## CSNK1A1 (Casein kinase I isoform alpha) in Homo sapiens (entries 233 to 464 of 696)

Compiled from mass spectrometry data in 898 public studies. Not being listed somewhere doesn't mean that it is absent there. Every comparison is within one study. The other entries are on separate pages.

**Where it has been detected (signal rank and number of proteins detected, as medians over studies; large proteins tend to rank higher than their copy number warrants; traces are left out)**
ovarian tumor [#2100 of 7300 (3 studies, 2100 to 2500)]
SCC13 cells [#1600 of 4400 (1 study)]
C-28/I2 cells [#1500 of 3800 (1 study)]
neural progenitor cells [#2200 of 7500 (2 studies, 2000 to 2300)]
BT-549 cells [#1900 of 5900 (4 studies, 1100 to 2200)]
Ishikawa cells [#1800 of 5400 (2 studies, 1800 to 1900)]
bile [#1100 of 2000 (2 studies, 920 to 1300)]
osteoblasts [#2100 of 7100 (1 study)]
low-grade serous ovarian carcinoma cell lines [#1900 of 5500 (1 study)]
SUM159PT cells [#1900 of 5600 (5 studies, 1100 to 2300)]
jejunal mucosa [#2000 of 6400 (1 study)]
mammary epithelial and breast cancer cell lines [#1700 of 4300 (1 study)]
BE(2)-C cells [#2200 of 7400 (1 study)]
A549 cells [#2100 of 7100 (18 studies, middle half 1700 to 2400)]
pelvis bone marrow [#1900 of 5500 (1 study)]
neural stem cells [#2300 of 8400 (2 studies, 1800 to 2800)]
LM2 cells [#2200 of 7400 (1 study)]
VM-Cub-1 cells [#1200 of 2400 (1 study)]
SK-OV-3 cells [#1800 of 4900 (2 studies, 1400 to 2200)]
iPS cells [#2100 of 6600 (2 studies)]
IMR-90 cells [#2200 of 7500 (1 study)]
pancreas [#2000 of 6200 (3 studies, 1800 to 2000)]
NCI-H292 cells [#2000 of 6000 (1 study)]
BJ-5ta cells [#2100 of 6400 (1 study)]
RT-112 cells [#1300 of 2600 (1 study)]
SQ20B cells [#1500 of 3200 (1 study)]
LUHMES cells [#1800 of 4700 (2 studies, 1500 to 2100)]
air-liquid interface bronchial epithelial cultures (Homo sapiens with Rhinovirus C) [#1100 of 1900 (1 study)]
ARPE-19 cells [#2100 of 6600 (2 studies, 1600 to 2600)]
hepatic stellate cells [#2100 of 6400 (1 study)]
cardiac fibroblasts [#1600 of 3900 (1 study)]
RPE1 cells [#1700 of 4300 (2 studies, 1500 to 1900)]
Ramos cells [#1700 of 4500 (3 studies, 1500 to 1900)]
skull bone marrow [#1700 of 4300 (1 study)]
pancreatic duct-like organoids [#1900 of 5200 (2 studies, 1600 to 2200)]
ovarian clear cell carcinoma cells [#2000 of 6100 (1 study)]
NUGC-4 cells [#1300 of 2300 (1 study)]
22Rv1 cells [#1900 of 5200 (5 studies, 1400 to 2900)]
placental villi (Homo sapiens with Zika virus) [#1500 of 3200 (1 study)]
KYSE-270 cells [#2400 of 8300 (1 study)]
BPH1 cells [#1000 of 1600 (1 study)]
HFF-1 cells (Homo sapiens with Human betaherpesvirus 5) [#1900 of 5100 (1 study)]
U937 cells [#2100 of 6400 (3 studies, 1800 to 2300)]
Huh1 cells [#2000 of 5900 (2 studies, 1600 to 2400)]
MelJuSo cells [#1900 of 5000 (2 studies)]
NB1 cells [#2400 of 8300 (2 studies, 2400 to 2500)]
metastatic tumor [#1200 of 2100 (1 study)]
lymphoma cell lines [#2500 of 9100 (1 study)]
HFFF-TERT fibroblasts (Homo sapiens with Vaccinia virus) [#2200 of 6900 (2 studies, 1500 to 3000)]
PSN1 cells [#2500 of 8900 (1 study)]
colorectal tumor [#2100 of 6100 (3 studies, 1100 to 2600)]
HEK293 cells [#2100 of 6000 (33 studies, middle half 1700 to 2500)]
TT cells [#2400 of 8100 (1 study)]
astrocytes (Homo sapiens with Human immunodeficiency virus 1 with Severe acute respiratory syndrome coronavirus 2) [#2000 of 5600 (1 study)]
keratinocytes [#1700 of 3800 (3 studies, 930 to 1700)]
umbilical vein endothelial cells [#2100 of 5900 (3 studies, 1700 to 2700)]
A549 cells (Homo sapiens with Severe acute respiratory syndrome coronavirus 2) [#2000 of 5500 (2 studies, 1800 to 2200)]
UMRC-2 cells [#1300 of 2400 (1 study)]
MIA PaCa-2 cells [#1900 of 5100 (5 studies, 1300 to 2100)]
iPSC-derived astrocytes [#2200 of 6900 (3 studies, 2000 to 2600)]
OCI-AML2 cells [#1800 of 4400 (1 study)]
cardiac microtissue [#1600 of 3300 (1 study)]
iPSC-derived microglia [#2200 of 6700 (2 studies, 2000 to 2400)]
skin fibroblasts [#1800 of 4400 (3 studies, 1600 to 5700)]
LNCaP cells [#2100 of 6000 (5 studies, 1100 to 2500)]
A1847 cells [#1800 of 4400 (1 study)]
OVSAHO cells [#1900 of 5000 (1 study)]
mammary xenograft tumor (Homo sapiens with Mus musculus) [#2500 of 8100 (1 study)]
placental villi [#1600 of 3200 (1 study)]
choroid plexus organoids [#2200 of 6300 (1 study)]
AML cells [#2100 of 5700 (3 studies, 770 to 2300)]
HFF-1 cells [#2300 of 7200 (2 studies, 1700 to 3000)]
adrenal gland [#2300 of 6900 (2 studies, 1700 to 2900)]
A431/CCKBR cells [#1600 of 3500 (1 study)]
U2OS cells [#2300 of 6700 (12 studies, middle half 1800 to 2600)]
Jurkat cells [#2300 of 6700 (12 studies, middle half 1800 to 2500)]
SH-SY5Y cells [#2400 of 7500 (11 studies, middle half 2300 to 2600)]
proximal tubular epithelial cells [#2200 of 6400 (1 study)]
exocrine pancreas [#2100 of 5800 (2 studies, 1800 to 2500)]
HMEC-1 cells [#1600 of 3300 (1 study)]
astrocytes (Homo sapiens with Severe acute respiratory syndrome coronavirus 2) [#2100 of 5600 (1 study)]
OCI-Ly1 cells [#2500 of 7900 (1 study)]
dermal fibroblasts [#2200 of 5800 (6 studies, 1000 to 5700)]
MKN45 cells [#1400 of 2400 (1 study)]
HGEK-16 gingival keratinocytes [#1600 of 3100 (1 study)]
H1792 cells [#1500 of 2900 (1 study)]
iPSC-derived neural cells [#2600 of 8300 (1 study)]
HPDE cells [#1400 of 2500 (1 study)]
pancreatic cancer cells [#2300 of 6300 (3 studies, 2200 to 2300)]
fibroblasts (Homo sapiens with human cytomegalovirus) [#2300 of 6600 (1 study)]
BxPC-3 cells [#1700 of 3400 (2 studies)]
substantia nigra [#2100 of 5200 (1 study)]
pancreatic islets [#2200 of 5800 (2 studies, 2000 to 2300)]
AsPC-1 cells [#1600 of 3200 (2 studies, 1600 to 1700)]
HPAF-II cells [#1800 of 3800 (2 studies, 1700 to 1900)]
MEL202 R625G-DEG cells [#2500 of 7900 (1 study)]
HL-60 cells [#2200 of 5900 (1 study)]
hepatocytes [#2100 of 5200 (2 studies, 1900 to 2300)]
Panc-1 cells [#2400 of 7200 (4 studies, 1800 to 3400)]
HFFF-TERT fibroblasts [#2400 of 6900 (2 studies, 1600 to 3200)]
MDA-MB-231 cells [#2000 of 4800 (26 studies, middle half 1700 to 2500)]
iPSC-derived podocytes [#1700 of 3400 (1 study)]
placenta barrier model [#2400 of 7000 (1 study)]
gingival fibroblasts (Homo sapiens with Human alphaherpesvirus 1) [#2100 of 5200 (1 study)]
RCC4 cells [#2300 of 6300 (1 study)]
iPSC-derived cardioids [#2000 of 4600 (1 study)]
astrocytes [#1900 of 4000 (3 studies, 1500 to 1900)]
breast [#2400 of 6600 (2 studies, 1800 to 3000)]
U1 cells (Homo sapiens with Human immunodeficiency virus 1) [#2400 of 6400 (1 study)]
exocrine pancreas parenchyma [#2300 of 5900 (1 study)]
pelvis [#2200 of 5400 (1 study)]
HD-MB03 cells [#1900 of 4300 (2 studies, 1200 to 2700)]
heart [#1900 of 4200 (3 studies, 1400 to 2200)]
THP-1 macrophages (Homo sapiens with Vaccinia virus) [#2500 of 7200 (1 study)]
CD8+ T cells [#1600 of 2900 (1 study)]
cortical organoids [#2100 of 4800 (3 studies, 1400 to 2400)]
A549 cells (Homo sapiens with Influenza B virus) [#2200 of 5300 (1 study)]
SK-N-BE(2)-C cells [#2100 of 4700 (1 study)]
HCCLM3 cells [#2300 of 5800 (1 study)]
HGEK-16 gingival keratinocytes (Homo sapiens with Aggregatibacter actinomycetemcomitans) [#1700 of 3300 (1 study)]
SF188 cells [#1600 of 2800 (1 study)]
A549-ACE2 cells (Homo sapiens with Severe acute respiratory syndrome-related coronavirus) [#2100 of 4800 (1 study)]
bone marrow mesenchymal stem cells [#2200 of 5500 (2 studies, 1900 to 2600)]
A549-ACE2 cells (Homo sapiens with Severe acute respiratory syndrome coronavirus 2) [#2200 of 5200 (3 studies, 2000 to 2800)]
Hs 578T cells [#2300 of 5600 (2 studies, 1400 to 3100)]
2102Ep cells [#1700 of 3200 (1 study)]
THP-1 macrophages [#2300 of 5500 (7 studies, 1800 to 2800)]
NCI-H23 cells [#2400 of 6100 (2 studies, 2300 to 2500)]
pancreatic stellate cells [#2000 of 4200 (1 study)]
THP-1 cells (Homo sapiens with Semliki Forest virus) [#2100 of 4900 (1 study)]
trophoblast stem cells [#2200 of 5200 (2 studies, 1400 to 3000)]
MEG-01 cells [#2600 of 7300 (2 studies, 2500 to 2700)]
mobilized peripheral blood CD34+ cells [#2800 of 8300 (1 study)]
stem cell-derived cerebral organoids [#2300 of 5600 (1 study)]
HGEK-16 gingival keratinocytes (Homo sapiens with Aggregatibacter aphrophilus with Aggregatibacter actinomycetemcomitans) [#1800 of 3300 (1 study)]
ERα-CALUX cells [#2100 of 4700 (1 study)]
NCI-H1650 cells [#1800 of 3300 (1 study)]
interventricular septum [#2300 of 5400 (1 study)]
leukemic stem/progenitor cells [#2700 of 7800 (1 study)]
luminal progenitor cells [#2400 of 5800 (1 study)]
CHLA-266 cells [#1600 of 2700 (1 study)]
HGEK-16 gingival keratinocytes (Homo sapiens with Aggregatibacter aphrophilus) [#1800 of 3300 (1 study)]
A549 cells (Homo sapiens with Human adenovirus C serotype 5) [#2300 of 5600 (1 study)]
lung [#2400 of 5800 (3 studies, 2200 to 2400)]
stem cell-derived islets [#2100 of 4700 (1 study)]
stem cell-derived cardiomyocyte aggregates [#2000 of 4000 (1 study)]
iPSC-derived midbrain progenitor cells [#2600 of 6700 (1 study)]
colon [#2100 of 4600 (4 studies, 1500 to 2900)]
SW1463 cells [#2900 of 8600 (1 study)]
regulatory T cells [#1800 of 3100 (1 study)]
thrombus [#1500 of 2300 (1 study)]
Hs 766T cells [#1700 of 2700 (1 study)]
gingival crevicular fluid (Homo sapiens with microbial community) [#1600 of 2500 (1 study)]
skull [#2300 of 5100 (1 study)]
glioblastoma cells [#2700 of 7200 (3 studies, 2100 to 4700)]
HBLAK cells [#1600 of 2400 (1 study)]
PC-3 and PC-3M cells [#1700 of 2600 (1 study)]
HMy2.C1R cells [#2900 of 7700 (1 study)]
uterine fluid [#1600 of 2400 (1 study)]
activated CD4+ T cells [#1900 of 3400 (1 study)]
conventional CD4+ T cells [#1800 of 3000 (1 study)]
NT2-D1 cells [#2300 of 4800 (1 study)]
THP-1 cells [#2500 of 5900 (10 studies, middle half 1800 to 2700)]
pericytes (Homo sapiens with Human immunodeficiency virus 1 with Severe acute respiratory syndrome coronavirus 2) [#2600 of 6500 (1 study)]
Purkinje cells [#1900 of 3400 (1 study)]
Kasumi-1 cells [#2200 of 4300 (2 studies, 1700 to 2700)]
dentate gyrus [#2300 of 4900 (1 study)]
breast tumor [#2300 of 4600 (5 studies, 1200 to 2500)]
white matter [#2800 of 6900 (1 study)]
HUVEC-CS cells [#2600 of 5900 (1 study)]
intracellular in epithelial cells (Pseudomonas aeruginosa with Homo sapiens) [#2200 of 4200 (1 study)]
rectal cancer [#2100 of 4000 (1 study)]
A549-ACE2 cells [#2400 of 5100 (3 studies, 1800 to 2600)]
AMO-1 cells [#2400 of 5300 (1 study)]
olfactory mucosa [#1900 of 3300 (1 study)]
kidney cortex [#2600 of 6200 (1 study)]
pericytes (Homo sapiens with Severe acute respiratory syndrome coronavirus 2) [#2700 of 6500 (1 study)]
OCI cells [#1800 of 2900 (1 study)]
right atrium [#2400 of 5200 (2 studies, 2400 to 2500)]
midbrain organoids [#2700 of 6300 (1 study)]
vertebra [#2600 of 5700 (1 study)]
LM3 cells [#2500 of 5300 (1 study)]
honeycomb cyst airway [#2000 of 3500 (1 study)]
AC16 cells (Homo sapiens with Severe acute respiratory syndrome coronavirus 2) [#2300 of 4400 (1 study)]
AML blasts [#2600 of 5800 (2 studies, 2000 to 3300)]
Huh7 cells (Homo sapiens with MERS coronavirus) [#2800 of 6900 (1 study)]
fibroblasts (Homo sapiens with Murine respirovirus) [#3000 of 7300 (1 study)]
H4 neuroglioma cells [#2000 of 3500 (1 study)]
left atrium [#2500 of 5300 (1 study)]
PL45 cells [#1700 of 2500 (1 study)]
A673 cells [#2700 of 5900 (2 studies, 1600 to 3700)]
iPSC-derived midbrain dopaminergic neurons [#2900 of 6800 (2 studies, 1800 to 4000)]
DAOY cells [#2700 of 5900 (2 studies, 1900 to 3400)]
brain microvascular endothelial cells [#2400 of 4900 (5 studies, 1800 to 3300)]
SW48 cells [#2000 of 3400 (1 study)]
skeletal muscle [#2300 of 4400 (2 studies, 2100 to 2600)]
HFFF-TERT fibroblasts (Homo sapiens with Human betaherpesvirus 5) [#2900 of 7000 (2 studies, 2900 to 3000)]
pleura [#2600 of 5500 (1 study)]
glioblastoma primary cells [#2000 of 3200 (1 study)]
COR-L24 cells [#3200 of 8500 (1 study)]
MD55A3 cells [#3100 of 7700 (1 study)]
MCF7-TR cells [#2000 of 3100 (1 study)]
HepAD38 cells [#2300 of 4400 (1 study)]
peripheral blood leukocytes [#2200 of 4100 (1 study)]
Capan-2 cells [#2500 of 4900 (1 study)]
left ventricle [#2500 of 5000 (5 studies, 1800 to 3500)]
foreskin fibroblasts [#2200 of 3900 (2 studies, 1900 to 2500)]
HPNE cells [#2500 of 4900 (1 study)]
CD3+ T cells [#2000 of 3100 (1 study)]
medulloblastoma [#3200 of 7700 (2 studies, 1800 to 4500)]
CD8+ CAR-T cells [#2900 of 6400 (1 study)]
induced regulatory T cells [#2100 of 3500 (1 study)]
iPSC-derived retinal pigment epithelium [#3200 of 7600 (1 study)]
bronchoalveolar lavage fluid [#2500 of 4600 (1 study)]
brain [#2800 of 5700 (2 studies, 2600 to 2900)]
T cells [#2500 of 4600 (4 studies, 1700 to 2700)]
LX-2 cells [#3100 of 7300 (2 studies, 2900 to 3300)]
CD4+CCR6+ T cells [#2600 of 5000 (1 study)]
trophectoderm stem cells [#2000 of 3000 (1 study)]
H9 embryonic stem cells [#2500 of 4600 (1 study)]
ovarian carcinoma [#2400 of 4400 (1 study)]
HFF cells infected with parasites (Toxoplasma gondii with Homo sapiens) [#2300 of 4000 (1 study)]
LN-229 cells [#2000 of 2900 (1 study)]
MRC-5 cells [#2200 of 3500 (1 study)]
left ventricle myocardium [#2000 of 2800 (1 study)]
cardiac organoids [#2100 of 3400 (1 study)]
intermediate monocytes [#2400 of 4100 (1 study)]
blood neutrophils [#2300 of 4000 (5 studies, 1100 to 2900)]
JeKo-1 cells [#2800 of 5500 (1 study)]
tumor [#2900 of 6200 (1 study)]
acute myeloid leukemia cells [#2400 of 4300 (1 study)]
MM.1S cells [#2700 of 5400 (6 studies, 1500 to 4000)]